## PAK3 Serine/threonine-protein kinase PAK 3, Homo sapiens

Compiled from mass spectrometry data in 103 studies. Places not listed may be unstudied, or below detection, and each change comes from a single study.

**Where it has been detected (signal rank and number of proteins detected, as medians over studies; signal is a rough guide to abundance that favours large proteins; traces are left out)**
- hippocampal graft (Homo sapiens with Mus musculus); rank 480 of 7600 (1 study)
- iPSC-derived dopaminergic neurons; rank 890 of 8800 (1 study)
- temporal lobe; rank 650 of 3800 (1 study)
- aortic smooth muscle cells; rank 790 of 5300 (1 study)
- iPSC-derived midbrain dopaminergic neurons; rank 1000 of 6800 (2 studies, 610 to 1400)
- substantia nigra; rank 920 of 5200 (1 study)
- brain; rank 980 of 4700 (3 studies, 750 to 2700)
- THP-1 macrophages (Homo sapiens with Vaccinia virus); rank 1200 of 7200 (1 study)
- brain organoids (Homo sapiens with Oropouche virus); rank 1100 of 5200 (1 study)
- neurons; rank 1200 of 5800 (1 study)
- hippocampus; rank 1000 of 4100 (4 studies, 490 to 2600)
- dorsolateral prefrontal cortex; rank 850 of 2800 (1 study)
- cortical organoids; rank 1100 of 4900 (4 studies, 790 to 1300)
- occipital cortex; rank 1100 of 3800 (1 study)
- premotor cortex; rank 1100 of 3700 (1 study)
- pheochromocytoma cells; rank 1100 of 3600 (1 study)
- iPSC-derived cortical neurons; rank 1400 of 5500 (2 studies, 150 to 2600)
- double-positive cells; rank 1400 of 5800 (1 study)
- medulla oblongata; rank 1000 of 2900 (1 study)
- leukemic stem/progenitor cells; rank 1700 of 7800 (1 study)
- prefrontal cortex; rank 1400 of 5100 (2 studies, 540 to 2200)
- spleen; rank 1100 of 3200 (1 study)
- parietal cortex; rank 1200 of 3700 (1 study)
- HFFF-TERT fibroblasts (Homo sapiens with Vaccinia virus); rank 1700 of 6900 (2 studies, 1500 to 1800)
- HFFF-TERT fibroblasts; rank 1700 of 6900 (2 studies, 1500 to 1800)
- iPSC-derived neuronal cells; rank 1800 of 7600 (1 study)
- BE(2)-C cells; rank 1800 of 7400 (1 study)
- frontal cortex; rank 1300 of 3700 (5 studies, 780 to 2100)
- cerebral cortex; rank 1600 of 5500 (5 studies, 780 to 1800)
- telencephalic organoids; rank 1700 of 5900 (1 study)
- amygdala; rank 930 of 1700 (1 study)
- HFFF-TERT fibroblasts (Homo sapiens with Human betaherpesvirus 5); rank 1900 of 7000 (2 studies, 1700 to 2100)
- mobilized peripheral blood CD34+ cells; rank 2100 of 8300 (1 study)
- tumor interstitial fluid; rank 1200 of 2200 (1 study)
- cerebral organoids; rank 2100 of 6800 (5 studies, 520 to 2400)
- fibroblasts; rank 2100 of 7000 (2 studies, 1400 to 2800)
- iPSC-derived neurons; rank 2100 of 6900 (3 studies, 1700 to 2200)
- induced neurons; rank 2200 of 6700 (4 studies, 1000 to 4500)
- peripheral blood leukocytes; rank 1700 of 4100 (1 study)
- HK-2 cells; rank 1900 of 4600 (2 studies, 910 to 2800)
- cortical neurons; rank 1300 of 2200 (1 study)
- temporal cortex; rank 1900 of 4800 (2 studies, 1800 to 2100)
- Caki-1 cells; rank 1300 of 2200 (1 study)
- midbrain organoids; rank 2000 of 4400 (2 studies, 930 to 3100)
- placenta; rank 1600 of 2500 (1 study)
- Mast97 cells; rank 3000 of 8700 (1 study)
- fibroblasts (Homo sapiens with Human betaherpesvirus 5); rank 2700 of 6900 (1 study)
- MAST109 cells; rank 3000 of 8700 (1 study)
- entorhinal cortex; rank 2300 of 4800 (1 study)
- fibroblasts (Homo sapiens with Murine respirovirus); rank 2800 of 7300 (1 study)
- iPSC-derived neural cells; rank 3000 of 8300 (1 study)
- ovary; rank 1600 of 2300 (1 study)
- middle temporal gyrus; rank 1900 of 3200 (1 study)
- white matter; rank 1700 of 2600 (3 studies, 910 to 2900)
- pluripotent stem cell-derived neurons; rank 2100 of 4100 (1 study)
- neural progenitor cells; rank 2500 of 5700 (3 studies, 980 to 5000)
- KCNR cells; rank 3100 of 8700 (1 study)
- HFFF-TERT fibroblasts (Homo sapiens with human cytomegalovirus); rank 2600 of 5800 (1 study)
- sensorimotor cortex; rank 2000 of 3200 (1 study)
- olfactory bulb; rank 1800 of 2700 (1 study)
- dentate gyrus; rank 2500 of 4900 (1 study)
- CA1 region of hippocampus; rank 2600 of 5300 (1 study)
- endometrium; rank 2300 of 4000 (1 study)
- motor cortex; rank 2100 of 3000 (1 study)
- medulloblastoma; rank 3200 of 7200 (1 study)
- SH-SY5Y cells; rank 3600 of 8700 (5 studies, 1200 to 6700)
- urothelial cells; rank 3400 of 7500 (1 study)
- urothelial cells (Homo sapiens with BK polyomavirus); rank 3500 of 7500 (1 study)
- urinary bladder; rank 2800 of 4600 (1 study)
- perirhinal cortex; rank 2900 of 4900 (1 study)
- HK-2 cells (Homo sapiens with Severe acute respiratory syndrome coronavirus 2); rank 2700 of 4300 (1 study)
- MDA-MB-231 cells; rank 3000 of 4700 (3 studies, 2000 to 6400)
- breast tumor; rank 3100 of 4600 (1 study)
- renal proximal tubular epithelial cells (Homo sapiens with BK polyomavirus); rank 4100 of 7500 (1 study)
- renal proximal tubular epithelial cells; rank 4200 of 7500 (1 study)
- PSN1 cells; rank 5200 of 8900 (1 study)
- Flp-In T-REx 293 cells; rank 5200 of 8300 (1 study)

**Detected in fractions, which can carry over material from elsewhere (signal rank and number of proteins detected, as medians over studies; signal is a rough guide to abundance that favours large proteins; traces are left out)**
- iPSC-derived motor neurons, synaptosomes; rank 180 of 3300 (1 study)
- MDA-MB-231 cells, extracellular vesicles; rank 280 of 2000 (1 study)
- fibroblasts, cytosol; rank 1300 of 6100 (1 study)
- angular gyrus, sarkosyl-insoluble fraction; rank 1100 of 4000 (1 study)
- fibroblasts, cytosol (Homo sapiens with Murine respirovirus); rank 1500 of 5900 (1 study)

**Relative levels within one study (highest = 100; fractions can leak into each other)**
- haematopoietic and lymphoid cancer cell lines 100, pleura cancer cell lines 54, large intestine cancer cell lines 54, kidney cancer cell lines 51, down to biliary tract cancer cell lines 30

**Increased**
- day 43 vs day 0 of differentiation — human cerebral organoids derived from stem cells — 2.1-fold (n=4)
- day 70 vs day 0 of differentiation — human cerebral organoids derived from stem cells — 3-fold (n=4)
- day 120 vs day 0 of differentiation — human cerebral organoids derived from stem cells — 2.5-fold (n=4)
- neurons vs neural progenitor cells — cortical neurons differentiated from human induced pluripotent stem cells vs neural progenitor cells differentiated from human induced pluripotent stem cells — quantified only in Neurons (n=6)
- 14 days of differentiation (PBS) vs undifferentiated — human neural stem cells differentiated in culture for 14 days vs human neural stem cells in culture — 8.9-fold (n=3)
- embryoid body differentiation vs undifferentiated stem cells — embryoid bodies differentiated from human H9 embryonic stem cells vs human H9 embryonic stem cells — 1.5-fold (n=3)
- day 10 vs day 0 of neuronal differentiation — H9 human embryonic stem cells differentiating into induced neurons by NGN2 induction — 1.4-fold (n=2)
- day 12 vs day 0 of neuronal differentiation — H9 human embryonic stem cells differentiating into induced neurons by NGN2 induction — 1.3-fold (n=2)
- 9 days of differentiation vs undifferentiated iPSCs — human iPSC-derived NGN2-induced glial-free excitatory neurons (igNeurons) differentiated from iPSCs — 3-fold (n=3)
- day 15 vs day 9 of differentiation — human iPSC-derived NGN2-induced glial-free excitatory neurons (igNeurons) differentiated from iPSCs — 2.2-fold (n=3)
- day 40 neurons vs undifferentiated iPSCs — human iPSC-derived NGN2-induced glial-free excitatory neurons (igNeurons) differentiated from iPSCs — 14-fold (n=3)
- day 7 of neuronal induction vs undifferentiated iPSCs — human iPSC-derived cells carrying doxycycline-inducible NGN2, cultured feeder-free — quantified only in Day 7 neurons (n=3)
- day 14 of neuronal induction vs undifferentiated iPSCs — human iPSC-derived cells carrying doxycycline-inducible NGN2, cultured feeder-free — quantified only in Day 14 neurons (n=3)
- day 7 of neuronal differentiation vs undifferentiated iPSCs — human KOLF2.1J iPSCs differentiated into neurons in culture — 6.2-fold (n=5)
- day 10 of neuronal differentiation vs undifferentiated iPSCs — human KOLF2.1J iPSCs differentiated into neurons in culture — 19-fold (n=5)
- day 14 of neuronal differentiation vs undifferentiated iPSCs — human KOLF2.1J iPSCs differentiated into neurons in culture — 36-fold (n=5)
- day 21 of neuronal differentiation vs undifferentiated iPSCs — human KOLF2.1J iPSCs differentiated into neurons in culture — 54-fold (n=5)
- day 28 of neuronal differentiation vs undifferentiated iPSCs — human KOLF2.1J iPSCs differentiated into neurons in culture — 69-fold (n=5)
- differentiation time point 10 vs time point 1 — human iPSC-derived patterned motor neurons — 3.8-fold (n=2)
- day 3 vs day 0 of neuronal induction, 2D culture — human ReNcell neural stem cells differentiated into neurons — 2.4-fold (n=2)
- day 8 vs day 0 of neuronal induction, 2D culture — human ReNcell neural stem cells differentiated into neurons — 2.4-fold (n=2)
- day 18 vs day 0 of neuronal induction, 2D culture — human ReNcell neural stem cells differentiated into neurons — 2.2-fold (n=2)
- differentiated vs undifferentiated, wild type — human SH-SY5Y neuroblastoma cells — 2.9-fold (n=3)

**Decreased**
- MG132 (from 2 h after infection) vs no MG132, in vaccinia virus infection at 12 h — human HFFF-TERT fibroblasts — 1.3-fold (n=3)
- RSL3 vs vehicle (DMSO) — human HT-1080 fibrosarcoma cells — 1.4-fold (n=3)
- HSV-1 (MOI 0.1, 5 days) vs mock infection — human iPSC-derived (KOLF2.1J) neurons differentiated for 21 days — 1.6-fold (n=3)
- HSV-1 (MOI 1, 5 days) vs mock infection — human iPSC-derived (KOLF2.1J) neurons differentiated for 21 days — 1.5-fold (n=3)
- temozolomide for 6 days vs untreated — human U251 glioblastoma cells under continuous temozolomide treatment — 2.2-fold (n=5)

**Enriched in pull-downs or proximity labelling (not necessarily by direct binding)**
- FLAG-SCRIB pull-down vs control pull-down — anti-FLAG pull-downs from human HEK293T cells — quantified only in SCRIB bait (n=9)

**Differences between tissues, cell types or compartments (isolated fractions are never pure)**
- isolated cerebral vessels vs bulk cortical tissue — cortical brain tissue of healthy adult humans — 5.4-fold lower (n=4)
- hSYN1::dTomato+ neurons vs SOX2::EGFP+ progenitors at day 40 — Homo sapiens — 2.4-fold higher (n=3)
- hSYN1::dTomato+ neurons vs SOX2::EGFP+ progenitors at day 60 — Homo sapiens — 1.7-fold higher (n=3)
- hSYN1::dTomato+ neurons vs SOX2::EGFP+ progenitors at day 90 — Homo sapiens — 1.4-fold higher (n=3)

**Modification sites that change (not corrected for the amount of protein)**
- S186 phosphorylation (O75914): 8 days vs 0 min of differentiation — human pluripotent stem cells differentiating into cerebral organoids — 1.6-fold higher (n=4)
- S227 phosphorylation (O75914): 10% serum (10 min) vs untreated — human ML-1 cells — 12-fold higher (n=4)